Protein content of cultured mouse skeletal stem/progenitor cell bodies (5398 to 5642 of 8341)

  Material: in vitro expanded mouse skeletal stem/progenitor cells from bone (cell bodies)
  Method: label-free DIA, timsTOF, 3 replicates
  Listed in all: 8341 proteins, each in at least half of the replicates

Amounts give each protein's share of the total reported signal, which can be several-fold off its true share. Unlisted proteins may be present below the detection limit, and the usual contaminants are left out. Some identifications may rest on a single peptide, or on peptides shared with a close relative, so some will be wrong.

5398. Ribitol 5-phosphate transferase FKRP (Fkrp) [12 ppm]
5399. PHD finger protein 10 (Phf10) [12 ppm]
5400. Mitochondrial transcription rescue factor 1 (Mtres1) [12 ppm]
5401. Basal cell adhesion molecule (Bcam) [12 ppm]
5402. tRNA (adenine(58)-N(1))-methyltransferase catalytic subunit TRMT61A (Trmt61a) [12 ppm]
5403. DNA replication complex GINS protein PSF2 (Gins2) [12 ppm]
5404. Developmental pluripotency-associated protein 3 (Dppa3) [12 ppm]
5405. AP-4 complex accessory subunit Tepsin (Tepsin) [12 ppm]
5406. DnaJ homolog subfamily C member 9 (Dnajc9) [12 ppm]
5407. Cyclin-dependent kinase 2-associated protein 1 (Cdk2ap1) [12 ppm]
5408. Archaemetzincin-2 (Amz2) [12 ppm]
5409. General transcription and DNA repair factor IIH helicase subunit XPD (Ercc2) [12 ppm]
5410. Dimethyladenosine transferase 1, mitochondrial (Tfb1m) [12 ppm]
5411. Protein FAM118A (Fam118a) [12 ppm]
5412. Probable phospholipid-transporting ATPase IIA (Atp9a) [12 ppm]
5413. Asparaginyl-tRNA synthetase (Nars2) [12 ppm]
5414. Golgi apparatus membrane protein TVP23 homolog B (Tvp23b) [12 ppm]
5415. Peptidyl-prolyl cis-trans isomerase FKBP5 (Fkbp5) [12 ppm]
5416. Protein argonaute-3 (Ago3) [12 ppm]
5417. Gamma-parvin (Parvg) [12 ppm]
5418. Inositol monophosphatase 2 (Impa2) [12 ppm]
5419. R3H domain-containing protein 2 (R3hdm2) [12 ppm]
5420. Polypyrimidine tract-binding protein 2 (Ptbp2) [12 ppm]
5421. Sestrin-2 (Sesn2) [12 ppm]
5422. Protein FAM210A (Fam210a) [12 ppm]
5423. R3H and coiled-coil domain-containing protein 1 (R3hcc1) [12 ppm]
5424. Transcription initiation factor TFIID subunit 7 (Taf7) [12 ppm]
5425. Protein ITPRID2 (Itprid2) [12 ppm]
5426. BLOC-1-related complex subunit 5 (Borcs5) [12 ppm]
5427. B-cell linker protein (Blnk) [12 ppm]
5428. DNA-directed RNA polymerases I and III subunit RPAC1 (Polr1c) [12 ppm]
5429. Nuclear prelamin A recognition factor (Narf) [12 ppm]
5430. Guanine nucleotide-binding protein-like 1 (Gnl1) [12 ppm]
5431. 3'-5' exoribonuclease 1 (Eri1) [12 ppm]
5432. Protein KHNYN (Khnyn) [12 ppm]
5433. Exosome complex component MTR3 (Exosc6) [12 ppm]
5434. GRB2-associated-binding protein 2 (Gab2) [12 ppm]
5435. Histone lysine demethylase PHF8 (Phf8) [12 ppm]
5436. Ubiquitin carboxyl-terminal hydrolase 39 (Usp39) [12 ppm]
5437. Heat shock protein beta-6 (Hspb6) [12 ppm]
5438. N-alpha-acetyltransferase 16, NatA auxiliary subunit (Naa16) [12 ppm]
5439. Short transient receptor potential channel 4-associated protein (Trpc4ap) [12 ppm]
5440. Transmembrane protein 176A (Tmem176a) [12 ppm]
5441. Glycerol-3-phosphate acyltransferase 3 (Gpat3) [12 ppm]
5442. OTU domain-containing protein 4 (Otud4) [12 ppm]
5443. Pantothenate kinase 2, mitochondrial (Pank2) [12 ppm]
5444. Tetratricopeptide repeat protein 19, mitochondrial (Ttc19) [12 ppm]
5445. Polypeptide N-acetylgalactosaminyltransferase 10 (Galnt10) [12 ppm]
5446. Carboxypeptidase B2 (Cpb2) [11 ppm]
5447. WAS/WASL-interacting protein family member 1 (Wipf1) [11 ppm]
5448. Peptide chain release factor 1-like, mitochondrial (Mtrf1l) [11 ppm]
5449. Integrator complex subunit 5 (Ints5) [11 ppm]
5450. tRNA-dihydrouridine(47) synthase [NAD(P)(+)]-like (Dus3l) [11 ppm]
5451. Calmodulin-regulated spectrin-associated protein 1 (Camsap1) [11 ppm]
5452. (3R)-3-hydroxyacyl-CoA dehydrogenase (Hsd17b8) [11 ppm]
5453. Ligand-dependent nuclear receptor corepressor-like protein (Lcorl) [11 ppm]
5454. Integrin beta-7 (Itgb7) [11 ppm]
5455. M-phase phosphoprotein 6 (Mphosph6) [11 ppm]
5456. Vacuolar ATPase assembly protein VMA12 (Vma12) [11 ppm]
5457. GA-binding protein alpha chain (Gabpa) [11 ppm]
5458. Tumor necrosis factor receptor superfamily member 26 (Tnfrsf26) [11 ppm]
5459. Ubiquitin carboxyl-terminal hydrolase 3 (Usp3) [11 ppm]
5460. N-acetylgalactosamine-6-sulfatase (Galns) [11 ppm]
5461. Aurora kinase B (Aurkb) [11 ppm]
5462. Paraspeckle component 1 (Pspc1) [11 ppm]
5463. mRNA-capping enzyme (Rngtt) [11 ppm]
5464. EEF1A lysine methyltransferase 2 (Eef1akmt2) [11 ppm]
5465. Interferon-induced 35 kDa protein homolog (Ifi35) [11 ppm]
5466. A-kinase anchor protein 8 (Akap8) [11 ppm]
5467. CDKN2AIP N-terminal-like protein (Cdkn2aipnl) [11 ppm]
5468. p21-activated protein kinase-interacting protein 1 (Pak1ip1) [11 ppm]
5469. Protoporphyrinogen oxidase (Ppox) [11 ppm]
5470. Ubiquitin-associated and SH3 domain-containing protein B (Ubash3b) [11 ppm]
5471. TNFAIP3-interacting protein 1 (Tnip1) [11 ppm]
5472. Docking protein 2 (Dok2) [11 ppm]
5473. FERM domain-containing protein 4A (Frmd4a) [11 ppm]
5474. CCR4-NOT transcription complex subunit 6 (Cnot6) [11 ppm]
5475. RUS family member 1 (Rusf1) [11 ppm]
5476. DNA (cytosine-5)-methyltransferase 3A (Dnmt3a) [11 ppm]
5477. Thymidine kinase 2, mitochondrial (Tk2) [11 ppm]
5478. TNF receptor-associated factor 5 (Traf5) [11 ppm]
5479. Myosin light chain 4 (Myl4) [11 ppm]
5480. RNA polymerase II-associated protein 1 (Rpap1) [11 ppm]
5481. Ras-related GTP-binding protein A (Rraga) [11 ppm]
5482. Mitochondrial tRNA-specific 2-thiouridylase 1 (Trmu) [11 ppm]
5483. Semaphorin-7A (Sema7a) [11 ppm]
5484. Zinc finger TRAF-type-containing protein 1 (Zftraf1) [11 ppm]
5485. Adaptin ear-binding coat-associated protein 1 (Necap1) [11 ppm]
5486. Myeloblastin (Prtn3) [11 ppm]
5487. Glucose-induced degradation protein 4 homolog (Gid4) [11 ppm]
5488. Acidic fibroblast growth factor intracellular-binding protein (Fibp) [11 ppm]
5489. Proteasome inhibitor PI31 subunit (Psmf1) [11 ppm]
5490. BTB/POZ domain-containing adapter for CUL3-mediated RhoA degradation protein 3 (Kctd10) [11 ppm]
5491. Dual specificity protein phosphatase 22 (Dusp22) [11 ppm]
5492. N-acetylated-alpha-linked acidic dipeptidase 2 (Naalad2) [11 ppm]
5493. Ethanolaminephosphotransferase 1 (Selenoi) [11 ppm]
5494. Sorting nexin-11 (Snx11) [11 ppm]
5495. Choline/ethanolamine transporter FLVCR1 (Flvcr1) [11 ppm]
5496. Trafficking protein particle complex subunit 6A (Trappc6a) [11 ppm]
5497. Protein DENND6A (Dennd6a) [11 ppm]
5498. DCN1-like protein 5 (Dcun1d5) [11 ppm]
5499. N-alpha-acetyltransferase 35, NatC auxiliary subunit (Naa35) [11 ppm]
5500. RING finger protein unkempt homolog (Unk) [11 ppm]
5501. Unconventional myosin-XIX (Myo19) [11 ppm]
5502. Neutral amino acid transporter 9 (Slc38a9) [11 ppm]
5503. Kinesin-like protein KIF22 (Kif22) [11 ppm]
5504. cAMP-dependent protein kinase catalytic subunit PRKX (Prkx) [11 ppm]
5505. Ectonucleoside triphosphate diphosphohydrolase 4 (Entpd4) [11 ppm]
5506. WD repeat-containing protein 13 (Wdr13) [11 ppm]
5507. Gem-associated protein 6 (Gemin6) [11 ppm]
5508. Mediator of RNA polymerase II transcription subunit 13 (Med13) [11 ppm]
5509. tRNA (guanine(10)-N(2))-methyltransferase TRMT11 (Trmt11) [11 ppm]
5510. Surfeit locus protein 6 (Surf6) [11 ppm]
5511. CD302 antigen (Cd302) [11 ppm]
5512. WD repeat and HMG-box DNA-binding protein 1 (Wdhd1) [11 ppm]
5513. Tumor necrosis factor receptor superfamily member 11B (Tnfrsf11b) [11 ppm]
5514. Nuclear nucleic acid-binding protein C1D (C1d) [11 ppm]
5515. Nuclear envelope integral membrane protein 1 (Nemp1) [11 ppm]
5516. THO complex subunit 5 homolog (Thoc5) [11 ppm]
5517. Protein phosphatase Slingshot homolog 3 (Ssh3) [11 ppm]
5518. Cullin-9 (Cul9) [11 ppm]
5519. PAN2-PAN3 deadenylation complex subunit Pan3 (Pan3) [11 ppm]
5520. Calcium-independent phospholipase A2-gamma (Pnpla8) [11 ppm]
5521. Transmembrane protein 87B (Tmem87b) [11 ppm]
5522. UDP-glucuronic acid decarboxylase 1 (Uxs1) [11 ppm]
5523. Coiled-coil domain-containing protein 80 (Ccdc80) [11 ppm]
5524. Endosomal/lysosomal proton channel TMEM175 (Tmem175) [11 ppm]
5525. Retinoic acid receptor RXR-alpha (Rxra) [11 ppm]
5526. Myosin-14 (Myh14) [11 ppm]
5527. Symplekin (Sympk) [11 ppm]
5528. E3 ubiquitin-protein ligase RMND5A (Rmnd5a) [11 ppm]
5529. Ubiquitin-conjugating enzyme E2 S (Ube2s) [11 ppm]
5530. Interferon-activable protein 205-A (Ifi205a) [11 ppm]
5531. Bromodomain-containing protein 2 (Brd2) [11 ppm]
5532. Large ribosomal subunit protein mL63 (Mrpl57) [11 ppm]
5533. B-cell CLL/lymphoma 9-like protein (Bcl9l) [11 ppm]
5534. Mediator of RNA polymerase II transcription subunit 4 (Med4) [11 ppm]
5535. Muskelin (Mkln1) [11 ppm]
5536. Ribose-5-phosphate isomerase (Rpia) [11 ppm]
5537. cAMP-dependent protein kinase inhibitor gamma (Pkig) [11 ppm]
5538. Arf-GAP with SH3 domain, ANK repeat and PH domain-containing protein 2 (Asap2) [11 ppm]
5539. Diacylglycerol O-acyltransferase 1 (Dgat1) [11 ppm]
5540. Protein FAM107B (Fam107b) [11 ppm]
5541. U3 small nucleolar RNA-associated protein 18 homolog (Utp18) [11 ppm]
5542. Mitochondrial assembly of ribosomal large subunit protein 1 (Malsu1) [11 ppm]
5543. Mediator of RNA polymerase II transcription subunit 27 (Med27) [11 ppm]
5544. EKC/KEOPS complex subunit GON7 (Gon7) [11 ppm]
5545. Ras-related protein Rab-13 (Rab13) [11 ppm]
5546. DNA primase large subunit (Prim2) [11 ppm]
5547. Katanin p80 WD40 repeat-containing subunit B1 (Katnb1) [11 ppm]
5548. TATA-box-binding protein (Tbp) [11 ppm]
5549. Metal transporter CNNM3 (Cnnm3) [11 ppm]
5550. N(6)-adenosine-methyltransferase catalytic subunit METTL3 (Mettl3) [11 ppm]
5551. Krueppel-like factor 13 (Klf13) [11 ppm]
5552. Zinc finger protein 511 (Znf511) [11 ppm]
5553. Transmembrane protein 185B (Tmem185b) [11 ppm]
5554. Regulator of G-protein signaling 14 (Rgs14) [11 ppm]
5555. Uncharacterized protein C6orf47 homolog (D17h6s53e) [11 ppm]
5556. E3 ubiquitin-protein ligase UBR3 (Ubr3) [11 ppm]
5557. DNL-type zinc finger protein (Dnlz) [11 ppm]
5558. Next to BRCA1 gene 1 protein (Nbr1) [11 ppm]
5559. C-type lectin domain family 6 member A (Clec6a) [11 ppm]
5560. Tubulin alpha-1C chain (Tuba1c) [11 ppm]
5561. Swi5-dependent recombination DNA repair protein 1 homolog (Sfr1) [11 ppm]
5562. Schlafen family member 2 (Slfn2) [11 ppm]
5563. Calcipressin-1 (Rcan1) [11 ppm]
5564. E3 ubiquitin-protein ligase RNF115 (Rnf115) [11 ppm]
5565. Protein arginine N-methyltransferase 9 (Prmt9) [11 ppm]
5566. F-box only protein 28 (Fbxo28) [11 ppm]
5567. Transient receptor potential cation channel subfamily M member 7 (Trpm7) [11 ppm]
5568. CXXC-type zinc finger protein 1 (Cxxc1) [11 ppm]
5569. Nucleolar protein 10 (Nol10) [11 ppm]
5570. G protein-coupled receptor kinase 5 (Grk5) [11 ppm]
5571. Transcription factor BTF3 homolog 4 (Btf3l4) [11 ppm]
5572. Interferon-inducible protein AIM2 (Aim2) [11 ppm]
5573. Transcription initiation factor TFIID subunit 6 (Taf6) [11 ppm]
5574. Histone-lysine N-methyltransferase EHMT1 (Ehmt1) [11 ppm]
5575. Adenosine 3'-phospho 5'-phosphosulfate transporter 2 (Slc35b3) [11 ppm]
5576. G patch domain-containing protein 1 (Gpatch1) [11 ppm]
5577. Diacylglycerol kinase alpha (Dgka) [11 ppm]
5578. Receptor-transporting protein 4 (Rtp4) [11 ppm]
5579. RING finger and CHY zinc finger domain-containing protein 1 (Rchy1) [11 ppm]
5580. Tyrosine-protein kinase ABL2 (Abl2) [11 ppm]
5581. Large ribosomal subunit protein mL48 (Mrpl48) [11 ppm]
5582. Uncharacterized protein C1orf50 homolog (Q5EBG8) [11 ppm]
5583. Mitofusin-2 (Mfn2) [11 ppm]
5584. AN1-type zinc finger protein 3 (Zfand3) [11 ppm]
5585. Phosphorylase b kinase regulatory subunit beta (Phkb) [11 ppm]
5586. NF-kappa-B inhibitor epsilon (Nfkbie) [11 ppm]
5587. Protein FAM234A (Fam234a) [11 ppm]
5588. DNA ligase 3 (Lig3) [11 ppm]
5589. Leucine-rich repeat serine/threonine-protein kinase 2 (Lrrk2) [11 ppm]
5590. FYVE, RhoGEF and PH domain-containing protein 4 (Fgd4) [11 ppm]
5591. Scavenger receptor class F member 2 (Scarf2) [11 ppm]
5592. Methyltransferase HEMK2 (Hemk2) [11 ppm]
5593. Exportin-4 (Xpo4) [11 ppm]
5594. Translocating chain-associated membrane protein 2 (Tram2) [11 ppm]
5595. Cytosolic iron-sulfur assembly component 2B (Ciao2b) [11 ppm]
5596. AMSH-like protease (Stambpl1) [11 ppm]
5597. E3 ubiquitin-protein ligase MARCHF6 (Marchf6) [11 ppm]
5598. Protein preY, mitochondrial (Pyurf) [11 ppm]
5599. Haloacid dehalogenase-like hydrolase domain-containing protein 2 (Hdhd2) [11 ppm]
5600. A disintegrin and metalloproteinase with thrombospondin motifs 5 (Adamts5) [11 ppm]
5601. mRNA (2'-O-methyladenosine-N(6)-)-methyltransferase (Pcif1) [11 ppm]
5602. Proteasome subunit beta type-5 (Psmb5) [11 ppm]
5603. Tripartite motif-containing protein 26 (Trim26) [11 ppm]
5604. ATP-binding cassette sub-family A member 7 (Abca7) [11 ppm]
5605. Regulator of G-protein signaling 3 (Rgs3) [11 ppm]
5606. Protein FAM193A (Fam193a) [11 ppm]
5607. Thiosulfate sulfurtransferase (Tst) [11 ppm]
5608. PC4 and SFRS1-interacting protein (Psip1) [11 ppm]
5609. Uncharacterized protein KIAA1143 homolog (Q8K039) [11 ppm]
5610. E3 ubiquitin-protein ligase ZFP91 (Zfp91) [11 ppm]
5611. Leucine-rich repeat serine/threonine-protein kinase 1 (Lrrk1) [11 ppm]
5612. Proteasome subunit beta type-9 (Psmb9) [11 ppm]
5613. FERM, ARHGEF and pleckstrin domain-containing protein 2 (Farp2) [11 ppm]
5614. Putative protein PTGES3L (Ptges3l) [11 ppm]
5615. Mechanosensitive cation channel TMEM63B (Tmem63b) [11 ppm]
5616. Peptide deformylase, mitochondrial (Pdf) [11 ppm]
5617. N(6)-adenosine-methyltransferase non-catalytic subunit METTL14 (Mettl14) [11 ppm]
5618. Decapping and exoribonuclease protein (Dxo) [11 ppm]
5619. Sodium/potassium-transporting ATPase subunit beta-1 (Atp1b1) [11 ppm]
5620. Rho guanine nucleotide exchange factor 28 (Arhgef28) [11 ppm]
5621. Bifunctional apoptosis regulator (Bfar) [11 ppm]
5622. Aryl hydrocarbon receptor (Ahr) [11 ppm]
5623. Tetraspanin-31 (Tspan31) [11 ppm]
5624. Mediator of DNA damage checkpoint protein 1 (Mdc1) [11 ppm]
5625. Dual specificity mitogen-activated protein kinase kinase 7 (Map2k7) [11 ppm]
5626. Alpha-N-acetyl-neuraminyl-2,3-beta-galactosyl-1,3-N-acetyl-galactosaminide alpha-2,6-sialyltransferase (St6galnac4) [11 ppm]
5627. RRP15-like protein (Rrp15) [11 ppm]
5628. Pogo transposable element with ZNF domain (Pogz) [11 ppm]
5629. Condensin-2 complex subunit D3 (Ncapd3) [11 ppm]
5630. Zinc finger MYM-type protein 2 (Zmym2) [11 ppm]
5631. Lysophosphatidic acid receptor 1 (Lpar1) [11 ppm]
5632. Solute carrier family 2, facilitated glucose transporter member 8 (Slc2a8) [11 ppm]
5633. Frizzled-2 (Fzd2) [11 ppm]
5634. Schlafen family member 1 (Slfn1) [11 ppm]
5635. tRNA (guanine(26)-N(2))-dimethyltransferase (Trmt1) [11 ppm]
5636. Granzyme E (Gzme) [11 ppm]
5637. Phosphatase and actin regulator 4 (Phactr4) [11 ppm]
5638. Uridine diphosphate glucose pyrophosphatase NUDT14 (Nudt14) [10 ppm]
5639. AP-4 complex subunit beta-1 (Ap4b1) [10 ppm]
5640. AFG1-like ATPase (Afg1l) [10 ppm]
5641. Pseudouridylate synthase 7 homolog (Pus7) [10 ppm]
5642. Pyroglutamyl-peptidase 1 (Pgpep1) [10 ppm]